== Glycine max LOC100820458, 33 kDa subunit of oxygen evolving system of photosystem II [C6TKL8] ==

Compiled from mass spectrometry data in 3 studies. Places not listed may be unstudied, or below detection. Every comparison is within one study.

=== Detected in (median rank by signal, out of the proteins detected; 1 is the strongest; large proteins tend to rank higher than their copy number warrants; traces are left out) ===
  leaf (Glycine max with Tetranychus urticae); no. 51 of 840 (1 study)
  leaf; no. 110 of 1300 (2 studies, 36 to 180)
  root; no. 490 of 5500 (1 study)